== Cellular (salt–detergent) fraction proteome of vehicle-treated mouse KPC pancreatic tumours (rows 1–230 of 3227) ==

KPC cells derive from mouse pancreatic ductal adenocarcinoma driven by mutant Kras and p53. Here they were grown as tumours in mice receiving vehicle, the control for doramapimod, an inhibitor of p38 MAPKs, DDR1/2 and MAPK12. Freeze-dried tumour powder was first extracted with a high-salt CHAPS buffer to collect cellular proteins, and this page covers that fraction.

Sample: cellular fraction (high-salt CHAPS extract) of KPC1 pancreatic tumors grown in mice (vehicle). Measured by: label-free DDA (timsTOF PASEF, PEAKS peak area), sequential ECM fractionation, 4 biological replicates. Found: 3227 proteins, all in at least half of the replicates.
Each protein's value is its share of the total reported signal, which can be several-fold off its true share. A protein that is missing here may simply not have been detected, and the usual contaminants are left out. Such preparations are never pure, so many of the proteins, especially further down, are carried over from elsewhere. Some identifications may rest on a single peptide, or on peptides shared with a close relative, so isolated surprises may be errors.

gene,name,abundance (%),known location
Gapdh,Glyceraldehyde-3-phosphate dehydrogenase,3.3,cytoplasm and cytosol
Pkm,Pyruvate kinase PKM,2.4,cytoplasm and nucleus
H4c1,Histone H4,1.9,nucleus and chromosome
Eno1,Alpha-enolase,1.8,cytoplasm and cell membrane
Myh9,Myosin-9,1.7,cytoplasm and cytoskeleton
Alb,Albumin,1.6,secreted
Aldoa,Fructose-bisphosphate aldolase A,1.3,cytoplasm and myofibril
Anxa2,Annexin A2,1.3,secreted and extracellular space
Hbb-b1,Hemoglobin subunit beta-1,1.1,
Hspa8,Heat shock cognate 71 kDa protein,1.1,cytoplasm and melanosome
Atp5f1b,"ATP synthase F(1) complex catalytic subunit beta, mitochondrial",1.1,mitochondrion
Ppia,Peptidyl-prolyl cis-trans isomerase A,1,cytoplasm and secreted
Pgk1,Phosphoglycerate kinase 1,0.92,cytoplasm and cytosol
Lgals1,Galectin-1,0.83,secreted and extracellular space
Eef2,Elongation factor 2,0.81,cytoplasm and nucleus
Tpi1,Triosephosphate isomerase,0.8,cytoplasm
Anxa5,Annexin A5,0.77,
Flna,Filamin-A,0.74,cytoplasm and cell cortex
Hsp90ab1,Heat shock protein HSP 90-beta,0.73,cytoplasm and melanosome
Tf,Serotransferrin,0.73,secreted
Hba,Hemoglobin subunit alpha,0.73,
Eef1a1,Elongation factor 1-alpha 1,0.72,cytoplasm and nucleus
Tkt,Transketolase,0.71,
Pdia3,Protein disulfide-isomerase A3,0.71,endoplasmic reticulum and melanosome
Actb,"Actin, cytoplasmic 1",0.7,cytoplasm and cytoskeleton
Atp5f1a,"ATP synthase F(1) complex subunit alpha, mitochondrial",0.65,mitochondrion and cell membrane
Pfn1,Profilin-1,0.61,cytoplasm and cytoskeleton
Hsp90b1,Endoplasmin,0.58,endoplasmic reticulum and sarcoplasmic reticulum lumen
Ldha,L-lactate dehydrogenase A chain,0.56,cytoplasm
Flnb,Filamin-B,0.54,cytoplasm and cell cortex
Hspd1,"60 kDa heat shock protein, mitochondrial",0.54,mitochondrion
Msn,Moesin,0.54,cell membrane and cytoplasm
Hspa5,Endoplasmic reticulum chaperone BiP,0.54,endoplasmic reticulum and melanosome
Calr,Calreticulin,0.5,endoplasmic reticulum and cytoplasm
Actg1,"Actin, cytoplasmic 2",0.47,cytoplasm and cytoskeleton
P4hb,Protein disulfide-isomerase,0.46,endoplasmic reticulum and melanosome
C3,Complement C3,0.46,secreted and cell surface
Cltc,Clathrin heavy chain 1,0.45,cytoplasmic vesicle membrane and membrane
Aldh2,"Aldehyde dehydrogenase, mitochondrial",0.41,mitochondrion
Vim,Vimentin,0.39,cytoplasm and cytoskeleton
Hspa9,"Stress-70 protein, mitochondrial",0.39,mitochondrion and nucleus
Pgam1,Phosphoglycerate mutase 1,0.39,
Anxa1,Annexin A1,0.38,nucleus and cytoplasm
Tln1,Talin-1,0.38,cell projection and ruffle membrane
Hpx,Hemopexin,0.37,secreted
Cfl1,Cofilin-1,0.37,nucleus and cytoplasm
Iqgap1,Ras GTPase-activating-like protein IQGAP1,0.36,cell membrane and nucleus
Uba1,Ubiquitin-like modifier-activating enzyme 1,0.36,cytoplasm and mitochondrion
Lmna,Prelamin-A/C,0.35,nucleus and nucleoplasm
Anxa4,Annexin A4,0.35,zymogen granule membrane
Vcp,Transitional endoplasmic reticulum ATPase,0.35,cytoplasm and cytosol
Actn4,Alpha-actinin-4,0.34,nucleus and cytoplasm
Plec,Plectin,0.34,cytoplasm and cytoskeleton
Actn1,Alpha-actinin-1,0.34,cytoplasm and cytoskeleton
Eef1g,Elongation factor 1-gamma,0.33,
Hnrnpa2b1,Heterogeneous nuclear ribonucleoproteins A2/B1,0.32,nucleus and nucleoplasm
Clu,Clusterin,0.31,secreted and nucleus
Ighg1,"Ig gamma-1 chain C region, membrane-bound form",0.31,cell membrane
Rack1,Small ribosomal subunit protein RACK1,0.3,cell membrane and cytoplasm
Cpsf1,Cleavage and polyadenylation specificity factor subunit 1,0.3,nucleus and nucleoplasm
Dync1h1,Cytoplasmic dynein 1 heavy chain 1,0.3,cytoplasm and cytoskeleton
Anxa6,Annexin A6,0.3,cytoplasm and melanosome
Ywhaz,14-3-3 protein zeta/delta,0.28,cytoplasm and melanosome
Ncl,Nucleolin,0.28,nucleus and nucleolus
Rpsa,Small ribosomal subunit protein uS2,0.28,cell membrane and cytoplasm
Cap1,Adenylyl cyclase-associated protein 1,0.28,cell membrane
Rps3a,Small ribosomal subunit protein eS1,0.27,cytoplasm and nucleus
Gpi,Glucose-6-phosphate isomerase,0.27,cytoplasm and secreted
Lgals2,Galectin-2,0.27,
Fn1,Fibronectin,0.26,secreted and extracellular space
Anxa3,Annexin A3,0.26,
Myof,Myoferlin,0.26,cell membrane and nucleus
Wdr1,WD repeat-containing protein 1,0.25,cytoplasm and cytoskeleton
Aco2,"Aconitate hydratase, mitochondrial",0.24,mitochondrion
Mdh2,"Malate dehydrogenase, mitochondrial",0.24,mitochondrion
Hsp90aa1,Heat shock protein HSP 90-alpha,0.24,nucleus and cytoplasm
Prdx5,"Peroxiredoxin-5, mitochondrial",0.24,mitochondrion and cytoplasm
Rplp0,Large ribosomal subunit protein uL10,0.24,nucleus and cytoplasm
Vcl,Vinculin,0.24,cell membrane and cell junction
Capg,Macrophage-capping protein,0.23,nucleus and cytoplasm
Prdx1,Peroxiredoxin-1,0.23,cytoplasm
Hnrnpa3,Heterogeneous nuclear ribonucleoprotein A3,0.23,nucleus
Gdi2,Rab GDP dissociation inhibitor beta,0.23,cytoplasm and membrane
Cct2,T-complex protein 1 subunit beta,0.22,cytoplasm
Ran,GTP-binding nuclear protein Ran,0.22,nucleus and cytoplasm
Serpina3k,Serine protease inhibitor A3K,0.21,secreted
Serpinb6,Serpin B6,0.21,cytoplasm
Actr3,Actin-related protein 3,0.21,cytoplasm and cytoskeleton
Snd1,Staphylococcal nuclease domain-containing protein 1,0.2,cytoplasm and nucleus
Rpl5,Large ribosomal subunit protein uL18,0.2,cytoplasm and nucleus
Pzp,Pregnancy zone protein,0.19,secreted
Rnh1,Ribonuclease inhibitor,0.19,cytoplasm and nucleus
Krt8,"Keratin, type II cytoskeletal 8",0.19,cytoplasm and nucleus
Myl6,Myosin light polypeptide 6,0.19,
Rps3,Small ribosomal subunit protein uS3,0.19,cytoplasm and nucleus
Cct3,T-complex protein 1 subunit gamma,0.18,cytoplasm
Rps8,Small ribosomal subunit protein eS8,0.18,cytoplasm and membrane
Lgals4,Galectin-4,0.18,
Rpl4,Large ribosomal subunit protein uL4,0.17,cytoplasm
Ganab,Neutral alpha-glucosidase AB,0.17,endoplasmic reticulum and Golgi
Tubb5,Tubulin beta-5 chain,0.17,cytoplasm and cytoskeleton
Tnc,Tenascin,0.17,secreted and extracellular space
Hnrnpk,Heterogeneous nuclear ribonucleoprotein K,0.17,cytoplasm and nucleus
Bgn,Biglycan,0.17,secreted and extracellular space
Eif4a1,Eukaryotic initiation factor 4A-I,0.17,cytoplasm and perinuclear region
Hnrnpu,Heterogeneous nuclear ribonucleoprotein U,0.17,nucleus and chromosome
Serpinh1,Serpin H1,0.17,endoplasmic reticulum
Hp,Haptoglobin,0.16,secreted
S100a9,Protein S100-A9,0.16,secreted and cytoplasm
Ugdh,UDP-glucose 6-dehydrogenase,0.16,
Arg1,Arginase-1,0.16,cytoplasm and cytoplasmic granule
Got2,"Aspartate aminotransferase, mitochondrial",0.16,mitochondrion and cell membrane
Fbln2,Fibulin-2,0.16,secreted and extracellular space
Sptbn1,"Spectrin beta chain, non-erythrocytic 1",0.16,cytoplasm and cytoskeleton
Ptbp1,Polypyrimidine tract-binding protein 1,0.16,nucleus
Npm1,Nucleophosmin,0.16,nucleus and nucleolus
Actr2,Actin-related protein 2,0.16,cytoplasm and cytoskeleton
S100a10,Protein S100-A10,0.15,
Pabpc1,Polyadenylate-binding protein 1,0.15,cytoplasm and stress granule
Pdia6,Protein disulfide-isomerase A6,0.15,endoplasmic reticulum and cell membrane
Mtap,S-methyl-5'-thioadenosine phosphorylase,0.15,cytoplasm and nucleus
Pgd,"6-phosphogluconate dehydrogenase, decarboxylating",0.15,cytoplasm
Fasn,Fatty acid synthase,0.15,cytoplasm and melanosome
Dstn,Destrin,0.15,
Ighg,"Ig gamma-2A chain C region, A allele",0.15,
Samhd1,Deoxynucleoside triphosphate triphosphohydrolase SAMHD1,0.15,nucleus and chromosome
Mdh1,"Malate dehydrogenase, cytoplasmic",0.15,cytoplasm and cytosol
H2bc3,Histone H2B type 1-B,0.15,nucleus and chromosome
Vars1,Valine--tRNA ligase,0.14,
Ctsd,Cathepsin D,0.14,lysosome and melanosome
Gsto1,Glutathione S-transferase omega-1,0.14,cytoplasm and cytosol
Itgb1,Integrin beta-1,0.14,cell membrane and cell projection
Hnrnpa1,Heterogeneous nuclear ribonucleoprotein A1,0.14,nucleus and cytoplasm
Atp1a1,Sodium/potassium-transporting ATPase subunit alpha-1,0.14,cell membrane and basolateral cell membrane
Tcp1,T-complex protein 1 subunit alpha,0.14,cytoplasm and cytosol
Ezr,Ezrin,0.14,apical cell membrane and cell projection
Idh1,Isocitrate dehydrogenase [NADP] cytoplasmic,0.13,cytoplasm and cytosol
Pdia4,Protein disulfide-isomerase A4,0.13,endoplasmic reticulum and melanosome
Cs,"Citrate synthase, mitochondrial",0.13,mitochondrion
Ptma,Prothymosin alpha,0.13,nucleus
Hnrnpl,Heterogeneous nuclear ribonucleoprotein L,0.13,nucleus and nucleoplasm
Cp,Ceruloplasmin,0.13,secreted
Phgdh,D-3-phosphoglycerate dehydrogenase,0.13,
Ahcy,Adenosylhomocysteinase,0.12,cytoplasm and melanosome
Rps4x,Small ribosomal subunit protein eS4,0.12,cytoplasm and nucleus
Fgb,Fibrinogen beta chain,0.12,secreted
Gsn,Gelsolin,0.12,cytoplasm and cytoskeleton
Rbp1,Retinol-binding protein 1,0.12,cytoplasm and lipid droplet
Cct5,T-complex protein 1 subunit epsilon,0.12,cytoplasm and cytoskeleton
Pebp1,Phosphatidylethanolamine-binding protein 1,0.12,cytoplasm
Rps18,Small ribosomal subunit protein uS13,0.12,cytoplasm
Rpl3,Large ribosomal subunit protein uL3,0.12,nucleus and nucleolus
Lcp1,Plastin-2,0.12,cytoplasm and cytoskeleton
Gstp1,Glutathione S-transferase P 1,0.12,cytoplasm and mitochondrion
Got1,"Aspartate aminotransferase, cytoplasmic",0.12,cytoplasm
Hnrnpf,Heterogeneous nuclear ribonucleoprotein F,0.12,nucleus and nucleoplasm
Copa,Coatomer subunit alpha,0.12,cytoplasm and Golgi
Acaa2,"3-ketoacyl-CoA thiolase, mitochondrial",0.12,mitochondrion
Canx,Calnexin,0.12,endoplasmic reticulum and mitochondrion
Dpysl3,Dihydropyrimidinase-related protein 3,0.12,cytoplasm and cell projection
Rps16,Small ribosomal subunit protein uS9,0.12,cytoplasm and nucleus
Atic,Bifunctional purine biosynthesis protein ATIC,0.12,cytoplasm and cytosol
Idh2,"Isocitrate dehydrogenase [NADP], mitochondrial",0.12,mitochondrion
Cct8,T-complex protein 1 subunit theta,0.12,cytoplasm and cytoskeleton
Rpl11,Large ribosomal subunit protein uL5,0.11,nucleus and nucleolus
Rpl12,Large ribosomal subunit protein uL11,0.11,cytoplasm
Prdx2,Peroxiredoxin-2,0.11,cytoplasm
Rps6,Small ribosomal subunit protein eS6,0.11,cytoplasm and nucleus
Sptan1,"Spectrin alpha chain, non-erythrocytic 1",0.11,cytoplasm and cytoskeleton
Mvp,Major vault protein,0.11,cytoplasm and nucleus
Akr1a1,Aldo-keto reductase family 1 member A1,0.11,cytoplasm and cytosol
Clic1,Chloride intracellular channel protein 1,0.11,nucleus and cytoplasm
Arpc1b,Actin-related protein 2/3 complex subunit 1B,0.11,cytoplasm and cytoskeleton
Hspa4,Heat shock 70 kDa protein 4,0.11,cytoplasm
Tpt1,Translationally-controlled tumor protein,0.11,cytoplasm
Tspan8,Tetraspanin-8,0.11,cell membrane
Fgg,Fibrinogen gamma chain,0.11,secreted
Rpl23,Large ribosomal subunit protein uL14,0.11,cytoplasm
Slc25a5,ADP/ATP translocase 2,0.11,mitochondrion and membrane
Acan,Aggrecan core protein,0.11,secreted and extracellular space
Wars1,"Tryptophan--tRNA ligase, cytoplasmic",0.11,cytoplasm
Capza2,F-actin-capping protein subunit alpha-2,0.11,
Krt18,"Keratin, type I cytoskeletal 18",0.1,nucleus and cytoplasm
Ighg2b,Immunoglobulin heavy constant gamma 2B,0.1,cell membrane and secreted
Rpl7,Large ribosomal subunit protein uL30,0.1,cytoplasm
Akr1b1,Aldo-keto reductase family 1 member B1,0.1,cytoplasm
Ahsg,Alpha-2-HS-glycoprotein,0.1,secreted
Tagln2,Transgelin-2,0.1,
Hspg2,Basement membrane-specific heparan sulfate proteoglycan core protein,0.1,secreted and extracellular space
Gda,Guanine deaminase,0.1,
Calm1,Calmodulin-1,0.1,cytoplasm and cytoskeleton
Fga,Fibrinogen alpha chain,0.1,secreted
Cct4,T-complex protein 1 subunit delta,0.099,cytoplasm and melanosome
Eprs1,Bifunctional glutamate/proline--tRNA ligase,0.098,cytoplasm and cytosol
Cct6a,T-complex protein 1 subunit zeta,0.098,cytoplasm
Cyb5r3,NADH-cytochrome b5 reductase 3,0.098,endoplasmic reticulum and mitochondrion
Ppib,Peptidyl-prolyl cis-trans isomerase B,0.097,endoplasmic reticulum and melanosome
Hmgb1,High mobility group protein B1,0.097,nucleus and cytoplasm
Vdac1,Non-selective voltage-gated ion channel VDAC1,0.097,mitochondrion and cell membrane
Acly,ATP-citrate synthase,0.097,cytoplasm and cytosol
Kpnb1,Importin subunit beta-1,0.097,cytoplasm and nucleus
Sdha,"Succinate dehydrogenase [ubiquinone] flavoprotein subunit, mitochondrial",0.096,mitochondrion
Rtn4,Reticulon-4,0.096,endoplasmic reticulum and cell membrane
Dpysl2,Dihydropyrimidinase-related protein 2,0.095,cytoplasm and cytosol
Pls3,Plastin-3,0.095,cytoplasm
Apoa1,Apolipoprotein A-I,0.094,secreted
Rpl7a,Large ribosomal subunit protein eL8,0.093,cytoplasm
Hbb-b2,Hemoglobin subunit beta-2,0.093,
Cct7,T-complex protein 1 subunit eta,0.093,cytoplasm
Eef1d,Elongation factor 1-delta,0.093,nucleus
Mug1,Murinoglobulin-1,0.092,secreted
Ywhag,14-3-3 protein gamma,0.092,cytoplasm and cytosol
Fscn1,Fascin,0.092,cytoplasm and cytosol
Ywhae,14-3-3 protein epsilon,0.092,nucleus and cytoplasm
Acaa1a,"3-ketoacyl-CoA thiolase A, peroxisomal",0.092,peroxisome
Rpl6,Large ribosomal subunit protein eL6,0.091,cytoplasm and cytosol
Pnp,Purine nucleoside phosphorylase,0.091,cytoplasm
Prdx6,Peroxiredoxin-6,0.091,cytoplasm and lysosome
Capzb,F-actin-capping protein subunit beta,0.091,cytoplasm and cytoskeleton
Etfa,"Electron transfer flavoprotein subunit alpha, mitochondrial",0.09,mitochondrion
Mif,Macrophage migration inhibitory factor,0.09,secreted and cytoplasm
Arpc4,Actin-related protein 2/3 complex subunit 4,0.09,cytoplasm and cytoskeleton
Ppp2r1a,Serine/threonine-protein phosphatase 2A 65 kDa regulatory subunit A alpha isoform,0.089,cytoplasm and nucleus
H2ac12,Histone H2A type 1-H,0.089,nucleus and chromosome
Acadl,"Long-chain specific acyl-CoA dehydrogenase, mitochondrial",0.089,mitochondrion
Ctnna1,Catenin alpha-1,0.088,cytoplasm and cytoskeleton
Nars1,"Asparagine--tRNA ligase, cytoplasmic",0.088,cytoplasm
Pa2g4,Proliferation-associated protein 2G4,0.087,cytoplasm and nucleus
Copb1,Coatomer subunit beta,0.086,cytoplasm and Golgi
Acat1,"Acetyl-CoA acetyltransferase, mitochondrial",0.086,mitochondrion

Glycolytic enzymes, myosin-9, annexins and chaperones lead the list. Albumin, haemoglobin, transferrin, hemopexin and complement C3 are also prominent, so part of the signal comes from blood and plasma retained in the tumour.